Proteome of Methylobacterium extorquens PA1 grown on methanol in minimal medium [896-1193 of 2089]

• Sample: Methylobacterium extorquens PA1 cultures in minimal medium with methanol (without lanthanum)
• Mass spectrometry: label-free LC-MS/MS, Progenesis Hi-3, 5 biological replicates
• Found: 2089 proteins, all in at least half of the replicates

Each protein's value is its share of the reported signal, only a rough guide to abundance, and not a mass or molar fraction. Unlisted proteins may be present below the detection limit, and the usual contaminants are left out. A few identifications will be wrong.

id	protein_name	matched_species	abundance (ppm)
WP_003598253.1	hypothetical protein		110
WP_042508956.1	glucan biosynthesis protein D		110
WP_012254759.1	LysR family transcriptional regulator		110
WP_012255243.1	carbonic anhydrase		110
WP_012254917.1	hypothetical protein		110
WP_012252753.1	NADH-quinone oxidoreductase subunit L		110
WP_012254077.1	hypothetical protein		110
WP_012253795.1	metallophosphoesterase		110
WP_012253151.1	NAD(P)H quinone oxidoreductase		110
WP_003599595.1	flagellar export protein FliJ		110
WP_012255224.1	activator of HSP90 ATPase		110
WP_012255644.1	NADH-quinone oxidoreductase subunit F		110
WP_012253156.1	hypothetical protein		110
WP_012252845.1	cobalt ABC transporter substrate-binding protein		110
WP_012255109.1	phosphopantothenate synthase		110
WP_012255821.1	2-hydroxy-acid oxidase		110
WP_012252869.1	serine-type D-Ala-D-Ala carboxypeptidase		110
WP_012252883.1	pyridoxamine 5'-phosphate oxidase		110
WP_012252739.1	DNA topoisomerase IV subunit A		110
WP_012253171.1	hypothetical protein		110
WP_012253485.1	NAD-dependent dehydratase		110
WP_012252631.1	hypothetical protein		110
WP_012252916.1	methylmalonate-semialdehyde dehydrogenase (acylating)	Methylobacterium extorquens	110
WP_012255795.1	S-adenosyl-L-methionine (SAM)-dependent methyltransferase PhcB		100
WP_003604393.1	hypothetical protein		100
WP_003601810.1	membrane protein		100
WP_012254974.1	pyrroline-5-carboxylate reductase		100
WP_003603570.1	transcriptional regulator		100
WP_003602407.1	glycosyl transferase family 1		100
WP_012254437.1	tRNA-specific adenosine deaminase		100
WP_003597522.1	biotin synthase		100
WP_012254353.1	SlyX family protein		100
WP_012255187.1	NAD(+) synthase		100
WP_003604234.1	hypothetical protein		100
WP_042509097.1	FkbM family methyltransferase		100
WP_012252313.1	hypothetical protein		100
WP_012255723.1	glutamine amidotransferase		100
WP_012255671.1	YgiQ family radical SAM protein		100
WP_041929130.1	channel protein TolC		100
WP_003602992.1	hypothetical protein		100
WP_003606019.1	HPr kinase		100
WP_012253334.1	1-acyl-sn-glycerol-3-phosphate acyltransferase		100
WP_012253498.1	exodeoxyribonuclease III		99
WP_012255111.1	oxidoreductase		99
WP_012254591.1	multidrug efflux RND transporter permease subunit		99
WP_012253812.1	NAD(P)-dependent oxidoreductase		98
WP_012253912.1	hypothetical protein		98
WP_012254921.1	hypothetical protein		97
WP_012253438.1	cold-shock protein		97
WP_012255616.1	short-chain dehydrogenase		97
WP_012255794.1	hypothetical protein		97
WP_012254205.1	cystathionine gamma-synthase		97
WP_042508780.1	energy transducer TonB		97
WP_012252456.1	hypothetical protein		97
WP_004446662.1	transcriptional regulator MntR		96
WP_012253520.1	hypothetical protein		96
WP_012254749.1	NADP-dependent alcohol dehydrogenase		96
WP_042508715.1	XRE family transcriptional regulator		96
WP_012255507.1	hypothetical protein		96
WP_012255587.1	glycosyl transferase family 1		96
WP_012253492.1	UDP-glucose 6-dehydrogenase	Methylobacterium extorquens	96
WP_012253914.1	3'-5' exonuclease		96
WP_012255717.1	hypothetical protein		96
WP_003597672.1	type 11 methyltransferase		95
WP_003600786.1	phosphate ABC transporter ATP-binding protein		95
WP_012254834.1	hypothetical protein		94
WP_012255120.1	hypothetical protein		94
WP_003604678.1	transcriptional regulator		94
WP_042508895.1	PLP-dependent threonine dehydratase		93
WP_012254435.1	thiol:disulfide oxidoreductase		93
WP_042508797.1	H4MPT-linked C1 transfer pathway protein		92
WP_003600217.1	hypothetical protein		92
WP_012254579.1	dihydroorotase		92
WP_012252316.1	hypothetical protein		92
WP_012253895.1	DNA polymerase I		92
WP_012252608.1	hypothetical protein		92
WP_012753162.1	chemotaxis sensory transducer		92
WP_012255645.1	formate dehydrogenase subunit alpha		92
WP_012253790.1	ABC transporter	Methylobacterium extorquens	92
WP_012254550.1	peptide-methionine (S)-S-oxide reductase		91
WP_012252624.1	nicotinate-nucleotide--dimethylbenzimidazole phosphoribosyltransferase		91
WP_003597969.1	ABC transporter		91
WP_012252899.1	myristoyl transferase		91
WP_012253585.1	zinc metalloprotease		91
WP_012255405.1	hypothetical protein		91
WP_003600038.1	cytidylate kinase		91
WP_012255691.1	hypothetical protein		91
WP_012252875.1	GlcNAc-PI de-N-acetylase		91
WP_003598035.1	UMP kinase		91
WP_012253740.1	glutathione-disulfide reductase		90
exaF	Lanthanide-dependent ethanol dehydrogenase	Methylorubrum extorquens	90
WP_012255354.1	hypothetical protein		90
WP_012752276.1	hypothetical protein		90
WP_012255694.1	UDP-N-acetylmuramoylalanine--D-glutamate ligase		90
WP_012252976.1	hypothetical protein		90
WP_012251830.1	chromosomal replication initiation protein DnaA		90
WP_012254087.1	glycogen-branching enzyme		90
WP_012255415.1	1-deoxy-D-xylulose-5-phosphate synthase	Methylobacterium extorquens	90
WP_012254553.1	penicillin-insensitive murein endopeptidase		89
WP_012253180.1	YggS family pyridoxal phosphate enzyme		89
WP_012254501.1	uroporphyrin-III C-methyltransferase		89
WP_003597531.1	radical SAM protein		88
WP_012254827.1	membrane protein		88
WP_052293437.1	FkbM family methyltransferase		88
WP_042509181.1	2-hydroxyhepta-2,4-diene-1,7-dioate isomerase		88
WP_012252207.1	peptidase M3		88
WP_012253603.1	dihydroorotate dehydrogenase 2		88
WP_012252186.1	formate dehydrogenase		88
WP_012255875.1	hydroxymethylbilane synthase		87
WP_012254486.1	phosphate starvation protein PhoH		87
WP_003605618.1	riboflavin synthase subunit alpha		87
WP_042508643.1	heat-shock protein		87
WP_012252165.1	hypothetical protein		87
WP_042509144.1	membrane protein		87
WP_042509148.1	septation inhibitor protein		87
WP_012253977.1	acyl-CoA thioesterase		86
kdsB	3-deoxy-manno-octulosonate cytidylyltransferase	Methylorubrum extorquens	86
WP_012252887.1	hypothetical protein		86
WP_012255588.1	hypothetical protein		86
WP_012252357.1	invasion associated locus B family protein		86
WP_012255277.1	hypothetical protein		86
rsmH	Ribosomal RNA small subunit methyltransferase H	Methylorubrum extorquens	86
WP_012253751.1	glutathione S-transferase		86
WP_012255690.1			85
WP_012253087.1	ferrochelatase		85
WP_012254703.1	sugar transporter	Methylobacterium extorquens	85
pdxA	4-hydroxythreonine-4-phosphate dehydrogenase	Methylorubrum extorquens	85
WP_012252941.1	urease subunit alpha		85
WP_012255811.1	MucR family transcriptional regulator		85
WP_012255561.1	Xaa-Pro aminopeptidase		84
WP_012254669.1	3-ketoacyl-ACP reductase		84
WP_012255301.1	acyl-CoA synthetase		83
WP_012253564.1	glucan biosynthesis protein G		83
WP_003597802.1	inositol-3-phosphate synthase		83
WP_012255247.1	acyl-CoA dehydrogenase		83
WP_012253525.1	hypothetical protein		82
WP_012253486.1	squalene synthase HpnC		82
WP_012253377.1	coenzyme PQQ synthesis protein E		82
WP_012253113.1	haloacid dehalogenase		82
WP_012255281.1	hypothetical protein		82
WP_012255283.1	MxaA protein		81
WP_012255767.1	hypothetical protein		81
WP_012253410.1	hypothetical protein		81
WP_012252721.1	dihydroxyacetone kinase		81
WP_012252337.1	phosphoketolase		80
WP_003596251.1	peptide chain release factor 3		80
WP_012253726.1	RNA pyrophosphohydrolase		80
WP_012254189.1	hybrid sensor histidine kinase/response regulator		80
WP_012255560.1	50S ribosomal protein L11 methyltransferase		80
WP_012253796.1	5-formyltetrahydrofolate cyclo-ligase		80
WP_042508816.1	capsular biosynthesis protein		79
WP_012253655.1	hypothetical protein		79
WP_012253408.1	hypothetical protein		79
WP_012252317.1	aminopeptidase N		79
WP_003601801.1	hypothetical protein		79
WP_012255348.1	peptidase M23		79
WP_042509235.1	hypothetical protein		79
WP_012255418.1	RNA methyltransferase		78
WP_003600273.1	nitrogen regulation protein NR(I)		78
WP_012253021.1	alpha-2-macroglobulin		78
WP_012255551.1	hydroxymethylpyrimidine/phosphomethylpyrimidine kinase		78
WP_012253019.1	peptidoglycan-binding protein		78
WP_012254594.1	hypothetical protein		78
WP_012254870.1	long-chain-fatty-acid--CoA ligase		78
WP_012255589.1	autoinducer synthase		78
WP_042508595.1	circadian clock protein KaiC		78
WP_042508707.1	hypothetical protein		77
WP_012253357.1	hypothetical protein		77
WP_012253770.1	ATP-dependent dethiobiotin synthetase BioD		77
WP_012252988.1	nitrogen fixation regulation protein fixK		77
WP_003606334.1	heavy metal transporter		77
WP_012253841.1	multicopper oxidase		77
WP_003601380.1	hypothetical protein		76
WP_012253994.1	signal transduction histidine kinase		76
WP_003601209.1	uracil phosphoribosyltransferase		76
WP_015950686.1	c-type cytochrome, methanol metabolism-related		76
WP_003606313.1	YihA family ribosome biogenesis GTP-binding protein		76
WP_003606427.1	hypothetical protein		76
WP_012255766.1	GcrA cell cycle regulator		75
pqqB	Coenzyme PQQ synthesis protein B	Methylorubrum extorquens	75
WP_012253817.1	hypothetical protein		75
WP_012254433.1	alpha/beta hydrolase		75
WP_042509010.1	hypothetical protein		75
WP_012255511.1	patatin		75
WP_003599981.1	acyl carrier protein		74
WP_012255827.1	mannose-1-phosphate guanylyltransferase/mannose-6-phosphate isomerase		74
WP_012252335.1	hemolysin secretion protein D		74
dmrA	Dihydromethanopterin reductase	Methylorubrum extorquens	74
WP_012255835.1	hypothetical protein		73
WP_012252729.1	precorrin-4 C(11)-methyltransferase		73
WP_012253139.1	two-component system response regulator		73
WP_012254689.1	phytoene desaturase		73
WP_042508994.1	cell division protein FtsK	Methylobacterium extorquens	73
WP_012255185.1	membrane protein		73
WP_012255662.1	thiamine pyrophosphate protein		73
WP_042508763.1	c-type cytochrome biogenesis protein CcmI		73
WP_003602878.1	GTP pyrophosphokinase		73
WP_042508922.1	hypothetical protein		72
WP_003600422.1	flagellar protein FlbT		72
WP_042508662.1	hypothetical protein		72
WP_012252618.1	NUDIX hydrolase		72
WP_003602066.1	cyclic nucleotide-binding protein		72
WP_012252615.1	glutamate--cysteine ligase		72
WP_003600443.1	transcriptional regulator		71
WP_004447459.1	heme biosynthesis protein HemY		71
WP_012254033.1	phosphoserine phosphatase		71
WP_012253535.1	ketohydroxyglutarate aldolase		71
WP_012253251.1	diguanylate cyclase	Methylobacterium extorquens	70
WP_003603464.1	penicillin-binding protein 1A		70
ligA	DNA ligase	Methylorubrum extorquens	70
WP_003598100.1	hypothetical protein		70
WP_012255498.1	serine hydrolase		70
WP_012255358.1	maltose O-acetyltransferase		70
WP_003598108.1	CoA-binding protein		69
WP_012252429.1	flagellar hook protein FlgE		69
WP_012252219.1	cysteine desufuration protein SufE		69
WP_003598018.1	hypothetical protein		69
WP_012253138.1			69
WP_042509132.1	amidase		69
WP_042508717.1	molybdenum cofactor biosynthesis protein		69
WP_012255774.1	malonyl-CoA decarboxylase		69
WP_042509218.1	nucleoside diphosphate kinase regulator		69
WP_012255725.1	indole-3-glycerol-phosphate synthase		68
WP_042508666.1	hypothetical protein		68
WP_012255093.1	glutamine amidotransferase		68
WP_012255284.1	hypothetical protein		68
WP_003606250.1	chemotaxis protein CheW		68
WP_012252595.1	hypothetical protein		68
WP_012254692.1	metallophosphoesterase		67
WP_003607126.1	DNA starvation/stationary phase protection protein		67
WP_042509202.1	homoserine kinase		67
WP_012255851.1	transcriptional regulator PpsR		67
WP_012254295.1	cytidine deaminase		67
WP_012253605.1	DNA-binding protein		67
WP_004446308.1	cold-shock protein		67
WP_042509133.1	ribonuclease HI		67
WP_012254002.1	Fe-S oxidoreductase		66
WP_003602221.1	precorrin-2 C(20)-methyltransferase		66
WP_012252922.1	ABC transporter substrate-binding protein		66
WP_003600114.1	cytochrome ubiquinol oxidase subunit I		66
WP_012254768.1	hypothetical protein		66
WP_012253500.1	propionyl-CoA synthetase		66
WP_012252903.1	septation inhibitor protein		66
WP_012252758.1	pseudoazurin		65
WP_042508782.1	succinyl-diaminopimelate desuccinylase		65
WP_015824538.1	MBL fold metallo-hydrolase		65
WP_003600588.1	MFS transporter		65
WP_012255738.1	tartrate dehydrogenase		65
WP_042508676.1	dehydratase		65
WP_012254083.1	1,4-alpha-glucan-branching protein		64
WP_012252794.1	hypothetical protein		64
WP_003598026.1	exopolyphosphatase		64
WP_003599341.1	hypothetical protein		64
WP_012254470.1	elongation factor 3		64
WP_012252222.1	lactoylglutathione lyase		64
WP_012254092.1	transcriptional regulator		64
rimO	Ribosomal protein uS12 methylthiotransferase RimO	Methylorubrum extorquens	64
WP_003602681.1	heat-shock protein Hsp20		64
WP_012255282.1	VWA domain-containing protein		63
WP_041358640.1	S26 family signal peptidase		63
WP_003599942.1	two-component system response regulator		63
WP_012255552.1	thiamine phosphate synthase		63
WP_012255786.1	TIGR00730 family Rossman fold protein		63
murG	UDP-N-acetylglucosamine--N-acetylmuramyl-(pentapeptide) pyrophosphoryl-undecaprenol N-acetylglucosamine transferase	Methylorubrum extorquens	63
WP_012252433.1	flagellar basal body rod modification protein FlgD		63
WP_012253691.1	pantoate--beta-alanine ligase		63
WP_012253435.1	signal transduction histidine kinase		63
WP_012253814.1	glutathione S-transferase		63
WP_042509156.1	NUDIX hydrolase		62
WP_012254928.1	DNA-binding protein		62
WP_012253903.1	pilus assembly protein CpaE		62
WP_012252717.1	hypothetical protein		62
WP_012252131.1	glutamine-synthetase adenylyltransferase		62
WP_012253536.1	phosphogluconate dehydratase		61
WP_012253954.1	YARHG domain-containing protein		61
WP_003603441.1	phytoene desaturase		61
WP_012253216.1	glycosyl transferase		61
WP_042508879.1	aspartate aminotransferase family protein		61
WP_004446579.1	acylamide amidohydrolase		61
WP_003597452.1	DUF5076 domain-containing protein		61
WP_003605217.1	amino acid permease		61
WP_012252188.1	hypothetical protein		60
WP_012255600.1	pyrrolo-quinoline quinone		60
WP_012254345.1	hypothetical protein		60
WP_003603986.1	transcriptional regulator		60
WP_012252877.1	hypothetical protein		60
WP_003600275.1	PAS domain-containing sensor histidine kinase		60
WP_012253735.1	phosphoglycolate phosphatase, bacterial		60
WP_012255801.1	thiol:disulfide oxidoreductase		60
WP_012251987.1	hypothetical protein		59
WP_003602711.1	ubiquinol-cytochrome c reductase		59
WP_003601630.1	hypothetical protein		59
WP_003597644.1	hypothetical protein		59
WP_012253806.1	FMN reductase		59
WP_012253598.1	cell division protein FtsK	Methylobacterium extorquens	59
WP_012252843.1	hypothetical protein		59
WP_012254331.1	cold-shock protein		58
WP_041358621.1	hypothetical protein		58